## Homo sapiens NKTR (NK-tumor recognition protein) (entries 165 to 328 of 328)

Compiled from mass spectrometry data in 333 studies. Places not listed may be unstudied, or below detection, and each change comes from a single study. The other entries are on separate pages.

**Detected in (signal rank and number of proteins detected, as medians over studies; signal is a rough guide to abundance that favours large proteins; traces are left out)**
- HFFF2 cells (Homo sapiens with Human betaherpesvirus 5)	no. 4400 of 6800 (1 study)
- PSN1 cells	no. 5100 of 8900 (1 study)
- DAOY cells	no. 4500 of 7000 (1 study)
- microglia	no. 4600 of 7200 (1 study)
- BLM cells	no. 4800 of 7700 (1 study)
- MEG-01 cells	no. 4700 of 7300 (2 studies, 4500 to 4800)
- medulloblastoma	no. 5000 of 8200 (1 study)
- NB1 cells	no. 5000 of 8300 (2 studies, 3900 to 6100)
- HAP1 cells	no. 4700 of 7400 (6 studies, 430 to 5900)
- pericytes (Homo sapiens with Severe acute respiratory syndrome coronavirus 2)	no. 4400 of 6500 (1 study)
- colon organoids	no. 4800 of 7500 (1 study)
- medulloblastoma tumor	no. 5000 of 8300 (1 study)
- SK-MEL-2 cells	no. 5000 of 8000 (1 study)
- lentoid bodies	no. 5200 of 8700 (1 study)
- DLD-1 cells	no. 5400 of 9300 (2 studies, 5200 to 5600)
- pericytes (Homo sapiens with Human immunodeficiency virus 1 with Severe acute respiratory syndrome coronavirus 2)	no. 4500 of 6500 (1 study)
- SW1463 cells	no. 5200 of 8600 (1 study)
- SNU-423 cells	no. 4600 of 6600 (1 study)
- fibroblasts (Homo sapiens with human cytomegalovirus)	no. 4600 of 6600 (1 study)
- glioblastoma cells	no. 4800 of 7200 (1 study)
- HEK293 Flp-In cells	no. 5200 of 8400 (1 study)
- valve interstitial cells	no. 4900 of 7600 (1 study)
- H460 cells	no. 4600 of 6500 (1 study)
- LNCaP cells	no. 5300 of 8800 (1 study)
- HaCaT cells	no. 5200 of 8400 (3 studies, 3900 to 5600)
- OVCAR-3 cells	no. 5300 of 8700 (2 studies, 4700 to 5900)
- iPSC-derived cardiac cells	no. 4700 of 6800 (1 study)
- MFM223 and MDA-MB-231 cells	no. 4800 of 6900 (1 study)
- KCNR cells	no. 5300 of 8700 (1 study)
- VCaP cells	no. 4800 of 7100 (1 study)
- KM12C cells	no. 4700 of 6800 (1 study)
- endothelial colony forming cells	no. 5200 of 8300 (1 study)
- cultured cancer cells	no. 5300 of 8300 (1 study)
- WM239A cells	no. 5000 of 7200 (1 study)
- osteoblasts	no. 4900 of 7100 (1 study)
- cerebral organoids	no. 5200 of 7800 (1 study)
- SEM cells	no. 5400 of 8100 (1 study)
- NCI-H2030 cells	no. 5500 of 7900 (1 study)
- T-REx-293 cells	no. 6200 of 8900 (1 study)
- Merkel cell carcinoma xenograft tumor (Homo sapiens with Mus musculus)	no. 6800 of 11000 (1 study)

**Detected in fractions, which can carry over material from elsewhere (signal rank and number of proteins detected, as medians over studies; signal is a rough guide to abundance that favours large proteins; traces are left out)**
- RPE1 cells, chromatin	no. 470 of 4600 (1 study)
- Huh7 cells, nucleus	no. 540 of 4200 (1 study)
- BxPC-3 cells, culture medium	no. 450 of 2600 (1 study)
- HEK293 cells, polysome fractions 11-20	no. 430 of 2300 (1 study)
- HEK293 cells, chromatin	no. 1100 of 4500 (1 study)
- fibroblasts, nucleus (Homo sapiens with Murine respirovirus)	no. 1900 of 6600 (1 study)

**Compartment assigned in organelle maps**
- nucleus (UniProt gives cell membrane)	U2OS cells, NCI-H1568 cells, NCI-H1975 cells, NCI-H2009 cells, NCI-H727 cells, Flp-In 293 cells, HEK293 cells, CFBE41o- cells
- nucleus, including speckles (UniProt gives cell membrane)	HCC827 cells, MCF7 cells, NCI-H322 cells, U251 cells

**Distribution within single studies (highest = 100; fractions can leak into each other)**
- KYSE-270 cells 100, SU.86.86 cells 66, COR-L24 cells 37, TT cells 27
- HEK293T cells 100, Jurkat cells 72, SK-N-AS cells 60, CAL-33 cells 50
- PANC-1 cells 100, SW1990 cells 60, MIA PaCa-2 cells 42, HPAC cells 27, down to Panc 10.05 cells 19

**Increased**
- human 22Rv1 prostate cancer cells vs human RWPE-1 benign prostate epithelial cells | 22Rv1 prostate cancer cells vs benign RWPE-1 cells, both in MEM | 1.5-fold (n=3)
- human HCT-116 colon cancer cells | CB039 (24 h) vs DMSO | 1.5-fold (n=4)
- human HCT-116 colon cancer cells | CB093 (24 h) vs DMSO | 1.5-fold (n=4)
- human HCT116 cells | indisulam (24 h) vs DMSO | 1.7-fold (n=6)
- human HEK293 cells grown on galactose medium | HA-tagged Orf9b expression vs mock, in TOM70 knockdown cells | quantified only in KD Orf9b (n=4)
- human HEK293T cells | cPDS vs untreated | 1.6-fold (n=5)
- human HT-29 colorectal adenocarcinoma cells | 50 µM mitragynine (24 h) vs DMSO vehicle | 2.1-fold (n=5)
- H9 human embryonic stem cells differentiating into induced neurons by NGN2 induction | day 1 vs day 0 of neuronal differentiation | 1.9-fold (n=2)
- H9 human embryonic stem cells differentiating into induced neurons by NGN2 induction | day 2 vs day 0 of neuronal differentiation | 1.7-fold (n=2)
- H9 human embryonic stem cells differentiating into induced neurons by NGN2 induction | day 4 vs day 0 of neuronal differentiation | 2.1-fold (n=2)
- H9 human embryonic stem cells differentiating into induced neurons by NGN2 induction | day 6 vs day 0 of neuronal differentiation | 2.3-fold (n=2)
- H9 human embryonic stem cells differentiating into induced neurons by NGN2 induction | day 12 vs day 0 of neuronal differentiation | 2.2-fold (n=2)
- human Ff-I01 iPSCs differentiated into hepatocyte-like cells in 2D culture | day 9 of differentiation vs day 0 iPSCs | 1.5-fold (n=3)
- human PSN1 pancreatic cancer cells | JNJ-64619178 plus indisulam (96 h) vs DMSO | 1.7-fold (n=8)
- human ReNcell neural stem cells differentiated into neurons | day 8 vs day 0 of neuronal induction, 3D culture | 1.9-fold (n=2)
- human ReNcell neural stem cells differentiated into neurons | day 18 vs day 0 of neuronal induction, 3D culture | 2.3-fold (n=2)
- human induced pluripotent stem cell-derived retinal pigment epithelium monolayers | 48 h after enzymatic dissociation vs undissociated monolayer | 1.4-fold (n=3)
- human SH-SY5Y neuroblastoma cells | heterozygous USP7 knockout vs wild type, differentiated | 2.4-fold (n=3)
- PMA-differentiated human THP-1 macrophages | MVA infection (12 h) vs mock-infected (12 h) | 1.3-fold (n=2)
- PMA-differentiated human THP-1 macrophages | MVA infection with cytosine arabinoside (12 h) vs mock-infected (12 h) | 1.3-fold (n=2)
- human U1 promonocytic cells latently infected with HIV-1 | DON vs untreated | 1.9-fold (n=3)
- human U1 promonocytic cells latently infected with HIV-1 | DON plus prostratin vs untreated | 2.8-fold (n=3)
- human U251 glioblastoma cells under continuous temozolomide treatment | temozolomide for 6 days vs untreated | 1.6-fold (n=5)

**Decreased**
- human A375 melanoma cells | A922500 (DGAT1 inhibitor, 72 h) vs untreated | 1.7-fold (n=3)
- human ASC/TERT1 adipose-derived mesenchymal stem cells carrying an empty vector | osteogenic induction for 14 days vs growth medium (day 0), mock control cells | 2.5-fold (n=3)
- 10-week cortical organoids differentiated from human induced pluripotent stem cells vs human induced pluripotent stem cells (UCLiOO017-A-1 line) | cortical organoids (IDMA medium) vs undifferentiated iPSCs | quantified only in iPSC (n=3)
- FACS-sorted erythroid cells from in vitro differentiation of human CD34+ hematopoietic stem and progenitor cells | polychromatophilic stage vs late basophilic stage | 2.2-fold (n=4)
- human Huh7.5 hepatoma cells transduced with lentivirus | Zika virus infection vs mock, in empty-vector control cells | quantified only in control mock (n=4)
- H9 human embryonic stem cells differentiating into induced neurons by NGN2 induction | day 8 vs day 0 of neuronal differentiation | 1.4-fold (n=2)
- H9 human embryonic stem cells differentiating into induced neurons by NGN2 induction | day 10 vs day 0 of neuronal differentiation | 1.8-fold (n=2)
- human NGN3-inducible iPSC-derived neurons (NGN3m line) differentiated in culture | day 1 vs day 0 of doxycycline-induced NGN3 differentiation | quantified only in Day 0 (n=3)
- human MDA-MB-231 breast cancer cells | palbociclib (7 days) vs DMSO, in serum-containing medium | 1.5-fold (n=2)
- human MDA-MB-231 breast cancer cells | palbociclib (7 days) vs DMSO, serum-free medium for the last 24 h | 1.3-fold (n=3)
- human RPE1 cells arrested in G1 with palbociclib | palbociclib 6 days vs 2 days | 1.9-fold (n=3)
- human THP-1 cells | Semliki Forest virus infection vs mock | 1.9-fold (n=4)

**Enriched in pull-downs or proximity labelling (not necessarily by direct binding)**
- GFP pull-downs from chromatin-enriched fractions of human cells | GFP-ELOF1 pull-down vs GFP alone, after UV | quantified only in ELOF1 UV (n=4)
- GFP pull-downs from chromatin-enriched fractions of human cells | mutant GFP-ELOF1 pull-down vs GFP alone, after UV | quantified only in ELOF1 mutant UV (n=4)
- immunoprecipitates from cultured human cells carrying a control Renilla sgRNA | DHX15 pull-down vs control IgG | 7.1-fold (n=3)
- anti-GFP pull-downs from human cultured cells | GFP-TAF2-IDR pull-down vs control pull-down | quantified only in GFP-TAF2-IDR (n=4)
- streptavidin pull-downs of biotinylated proteins from fixed human cultured cells | XIST RNA FISH+ labeling vs control | quantified only in XIST FISH+ (n=3)
- anti-FLAG pull-downs from human DU145 cells | SpCas9-Flag pull-down vs negative control pull-down | quantified only in SpCas9-Flag (n=3)
- BioID streptavidin pull-downs of BirA*-ARGLU1 from human Flp-In T-REx 293 cells vs streptavidin pull-downs of BirA* control from human Flp-In T-REx 293 cells | BirA*-ARGLU1 pull-down vs BirA* alone, both vehicle-treated | quantified only in ARGLU1 vehicle (n=2)
- streptavidin BioID pull-downs from human HEK293 T-REx Flp-In cells | BirA*-ALKBH5 pull-down vs BirA* alone | 7.7-fold (n=3)
- UV-crosslinked human HCT116 cells, RNA-crosslinked proteins released by targeted RNase H digestion | RNase H digestion of 28S rRNA vs no RNase H | 2.2-fold (n=5)
- anti-IGF2BP3 or control IgG immunoprecipitates from human HCT116 cells | anti-IGF2BP3 pull-down vs control IgG, DMSO vehicle | quantified only in IGF2BP3 DMSO (n=3)
- anti-IGF2BP3 or control IgG immunoprecipitates from human HCT116 cells | anti-IGF2BP3 pull-down with RNase wash vs control IgG, DMSO vehicle | quantified only in IGF2BP3 DMSO RNase (n=3)
- streptavidin pull-downs of biotinylated proteins from human HEK293 cells expressing BioID2 fusions | nsp1-BioID2 pull-down vs BioID2-HA control pull-down | quantified only in nsp1-BioID2 (n=2)
- streptavidin pull-downs of biotinylated proteins from human HEK293 Flp-In T-REx cells expressing FLAG-TurboID constructs | full-length RNPS1-TurboID vs NLS-TurboID control | 19-fold (n=4)
- streptavidin pull-downs of biotinylated proteins from human HEK293 Flp-In T-REx cells expressing FLAG-TurboID constructs | RNPS1 C-terminal deletion-TurboID vs NLS-TurboID control | 9.8-fold (n=4)
- streptavidin pull-downs of biotinylated proteins from human HEK293 Flp-In T-REx cells expressing FLAG-TurboID constructs | RNPS1 RRM-TurboID vs NLS-TurboID control | 2-fold (n=4)
- streptavidin pull-downs of biotinylated proteins from human HEK293 Flp-In T-REx cells expressing Myc-UltraID constructs | full-length RNPS1-UltraID vs NLS-UltraID control | quantified only in RNPS1 full-length (n=4)
- anti-GFP pull-downs from human HEK293 cells | GFP-NRBP1 pull-down vs wild-type cells (no GFP), untreated | 2.5-fold (n=5, technical repeats)
- human HEK293T cells, nucleus proximity-labeling samples | BmTyr with Cu labeling vs untransfected | quantified only in BmTyr Cu (n=3)
- Strep-tag pull-downs from human HEK293T cell lysate with recombinant H1.2 bait vs Strep-tag pull-downs from human HEK293T cell lysate with no bait protein | H1.2 pull-down vs beads only | quantified only in H1.2 wild-type (n=3)
- human 293T cells | organic solvent extraction followed by Ti4+-IMAC capture vs total cell lysate | quantified only in Ti4+-IMAC capture (n=3)
- streptavidin pull-downs from human HEK293T (Flp-In T-REx 293) cells with tetracycline-induced expression of the biotin ligase BirA*, grown with biotin | PSMA4-BirA* pull-down vs BirA* alone | 2.7-fold (n=4)
- Strep/FLAG-tag pull-downs from human HEK293T cells | LCA5 pull-down vs RAF1 control pull-down, in TTC30B knockout cells | quantified only in B-KO LCA5 (n=4)
- Strep/FLAG-tag pull-downs from human HEK293T cells | LCA5 pull-down vs RAF1 control pull-down, in TTC30A/B double knockout cells | quantified only in double-KO LCA5 (n=4)
- anti-FLAG pull-downs from human HEK293T cells transfected with N-terminal Strep-Flag-tagged constructs | CEP70 CC1-2 fragment pull-down vs RAF1 control pull-down | quantified only in CEP70 CC1-2 (n=6)
- anti-GFP pull-downs from human HEK293T cells | GFP-PP1-NIPP1 pull-down vs GFP alone | quantified only in GFP-PP1-NIPP1 (n=3)
- anti-FLAG pull-downs from human HEK293T cells | Flag-YTHDC1 pull-down vs empty vector pull-down | 6.1-fold (n=3)
- TNF receptor complexes pulled down with TNF from human melanoma cells | biotinylated TNF pulldown vs unlabeled TNF control | 51-fold (n=3)
- anti-IgG, anti-CXXC1 and anti-SETD1 immunoprecipitations from human multiple myeloma cells | CXXC1 pull-down vs IgG control | quantified only in CXXC1 IP (n=4)
- anti-V5 pull-downs from human OVCAR5 ovarian cancer cells | V5-CT45 pull-down vs V5 alone | 52-fold (n=3)
- streptavidin pull-downs of biotinylated proteins from human RPE1 cells stably expressing mCherry-p62 | miniTurbo-mCherry-p62 proximity labelling vs mCherry-p62 without miniTurbo | 3.2-fold (n=4)
- Ni-NTA pull-downs of RNF4-TULIP2 constructs from human U2OS cells | RNF4-TULIP2 pull-down vs RNF4-TULIP2-ΔGG pull-down | quantified only in RNF4-TULIP2 (n=2)

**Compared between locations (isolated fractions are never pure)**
- Homo sapiens CD4+ T cells | nucleus vs cytosol, resting cells | 6.2-fold higher (n=3)
- Homo sapiens foreskin fibroblasts | nuclear vs cytoplasmic fraction, mock-infected | quantified only in Nucleus mock (n=3)
- Homo sapiens | immortalized HCMEC/D3 cells vs primary HBMVEC | 3.4-fold higher (n=3)
- Homo sapiens HEK293F cells | nuclear fraction vs cytoplasmic fraction | quantified only in nucleus input (n=4)
- human HEK293T cells expressing cleavable epitope-tagged SEC61b | microsomes vs cell lysate | 1.5-fold higher (n=3)
- Homo sapiens | HepG2 cells vs PH5CH hepatocytes | 1.8-fold lower (n=3)
- Homo sapiens | HLE cells vs PH5CH hepatocytes | 1.5-fold lower (n=3)
- human neural stem cells | nucleus vs whole cell input | 2.7-fold higher (n=4)
- human neural stem cells | nucleus vs cytosol | 2.4-fold higher (n=4)
- Homo sapiens | RKO cells vs iPSCs | 1.6-fold higher (n=3)

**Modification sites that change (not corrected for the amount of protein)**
- K1216 acetylation (P30414): human HAP1 cells | MS-275 (3 µM, 24 h) vs untreated | 1.5-fold lower (n=3)
- S1045 phosphorylation (P30414): human PANC-1 pancreatic carcinoma cells | vvDD-IL2 vaccinia virus infection vs mock | 1.8-fold higher (n=4)
- S1061 and/or S1062 phosphorylation (P30414): human 59M ovarian cancer cells | CT45 siRNA vs control siRNA, untreated | 2.4-fold higher (n=4)
- S1061 and/or S1062 phosphorylation (P30414): human 59M ovarian cancer cells | CT45 siRNA vs control siRNA, carboplatin | 2.7-fold higher (n=4)
- S1146 phosphorylation (P30414): human Jurkat T cells | activation for 6 h vs unstimulated | 2.2-fold lower (n=3)
- S1146 phosphorylation (P30414): human OVCAR5 ovarian cancer cells | cisplatin for 24 h vs untreated, V5 control cells | 1.8-fold lower (n=4)
- S1146 phosphorylation (P30414): human OVCAR5 ovarian cancer cells | cisplatin for 24 h vs untreated, V5-CT45 cells | 2.2-fold lower (n=4)
- S1146 phosphorylation (P30414): human pluripotent stem cells differentiating into cerebral organoids | 4 days vs 0 min of differentiation | 1.6-fold higher (n=4)
- S1313 phosphorylation (P30414): human MIA PaCa-2 pancreatic cancer cells | MRTX1257 (24 h) vs DMSO | 4.7-fold higher (n=4)
- S1420 phosphorylation (P30414): human SW837 colorectal cancer cells | MRTX1257 (72 h) vs DMSO | 2.6-fold higher (n=4)
- S244 phosphorylation (P30414): human PANC-1 pancreatic carcinoma cells | vvDD-IL2 vaccinia virus infection vs mock | 1.3-fold higher (n=4)
- S274 phosphorylation (P30414): human BL-2 Burkitt lymphoma cells | 30 min anti-IgM stimulation vs unstimulated, both with DMSO solvent | 2.2-fold lower (n=2)
- S320 phosphorylation (P30414): human BL-2 Burkitt lymphoma cells | 30 min anti-IgM stimulation vs unstimulated, both with DMSO solvent | 1.7-fold lower (n=2)
- S325 phosphorylation (P30414): human BL-2 Burkitt lymphoma cells | 30 min anti-IgM stimulation vs unstimulated, both with DMSO solvent | 1.8-fold lower (n=2)
- S379 phosphorylation (P30414): human Jurkat T cells | activation for 6 h vs unstimulated | 2.1-fold higher (n=3)
- S379 phosphorylation (P30414): human retinal pigment epithelial cells | USP7 inhibitor (2 h) vs untreated | 1.5-fold lower (n=3)
- S379 phosphorylation (P30414): human retinal pigment epithelial cells | USP7 inhibitor (4 h) vs untreated | 1.9-fold lower (n=2)
- S401 and/or S403 phosphorylation (P30414): human OVCAR5 ovarian cancer cells | cisplatin for 24 h vs untreated, V5 control cells | 2.7-fold higher (n=4)
- S416 phosphorylation (P30414): human BL-2 Burkitt lymphoma cells | 30 min anti-IgM stimulation vs unstimulated, both with DMSO solvent | 1.4-fold lower (n=2)
- S463 phosphorylation (P30414): human 5637 bladder cancer cells | hypoxia and glucose deprivation vs normoxia and glucose-replete | 1.9-fold higher (n=3)
- S463 phosphorylation (P30414): human NCI-H358 lung cancer cells | MRTX1257 (24 h) vs DMSO | 1.4-fold higher (n=4)
- S463 phosphorylation (P30414): human retinal pigment epithelial cells | USP7 inhibitor (4 h) vs untreated | 1.4-fold higher (n=2)
- S463 phosphorylation (P30414): human RPE1 epithelial cells | DYRK1B-SFB overexpression (doxycycline, 36 h) vs DYRK1B control line | 2-fold higher (n=2)
- S463 phosphorylation (P30414): human RPE-1 retinal pigment epithelial cells | DYRK1A(WT)-SFB overexpression vs parental | 2.7-fold higher (n=4)
- S463 phosphorylation (P30414): human RPE-1 retinal pigment epithelial cells | kinase-dead DYRK1A(K188R)-SFB vs wild-type DYRK1A-SFB overexpression | 2.4-fold lower (n=4)
- S463 phosphorylation (P30414): human SW-480 colorectal adenocarcinoma cells | LB-100 (4 µM, 12 h) vs untreated | 1.7-fold lower (n=4)
- S467 phosphorylation (P30414): human 59M ovarian cancer cells | CT45 siRNA vs control siRNA, untreated | 3.7-fold higher (n=4)
- S467 phosphorylation (P30414): human BT-474 cells | 10% serum (10 min) vs untreated | 20-fold higher (n=4)
- S468 phosphorylation (P30414): human 59M ovarian cancer cells | CT45 siRNA vs control siRNA, untreated | 2.9-fold higher (n=4)
- S470 phosphorylation (P30414): human 59M ovarian cancer cells | CT45 siRNA vs control siRNA, untreated | 3.6-fold higher (n=4)
- S471 phosphorylation (P30414): human 59M ovarian cancer cells | CT45 siRNA vs control siRNA, untreated | 3.6-fold higher (n=4)
- S471 phosphorylation (P30414): human DLD-1 cells | 10% serum (10 min) vs untreated | 22-fold lower (n=4)
- S617 phosphorylation (P30414): human DLD-1 cells | 10% serum (10 min) vs untreated | 1.8-fold higher (n=4)
- S775 phosphorylation (P30414): human pluripotent stem cells differentiating into cerebral organoids | 8 days vs 0 min of differentiation | 1.5-fold higher (n=4)
- S887 phosphorylation (P30414): human OVCAR5 ovarian cancer cells | cisplatin for 24 h vs untreated, V5-CT45 cells | quantified only in CT45 cisplatin 24h (n=4)
- T1155 phosphorylation (P30414): human pluripotent stem cells differentiating into cerebral organoids | 4 days vs 0 min of differentiation | 1.3-fold higher (n=4)
- T265 phosphorylation (P30414): human pluripotent stem cells differentiating into cerebral organoids | 4 days vs 0 min of differentiation | 1.6-fold higher (n=4)